## C4B63_57g131 (Glutamate dehydrogenase) in Trypanosoma cruzi

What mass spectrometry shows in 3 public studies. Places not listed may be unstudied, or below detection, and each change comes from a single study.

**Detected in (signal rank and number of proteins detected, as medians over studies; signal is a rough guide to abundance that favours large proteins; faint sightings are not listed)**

• cultured cells — rank 25 of 3200 (1 study)
• trypomastigotes — rank 32 of 2300 (1 study)
• cultured cells (Trypanosoma cruzi with Rattus norvegicus) — rank 130 of 3100 (1 study)

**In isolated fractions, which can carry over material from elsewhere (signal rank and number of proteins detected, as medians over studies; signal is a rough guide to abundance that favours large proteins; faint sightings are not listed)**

• cultured cells, soluble fraction — rank 12 of 2000 (1 study)

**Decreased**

• amastigotes vs epimastigotes, in Trypanosoma cruzi Sylvio X10 amastigotes purified from infected H9-C2 cardiomyocyte cultures vs Trypanosoma cruzi Sylvio X10 epimastigotes from axenic culture: 2.3-fold (n=4)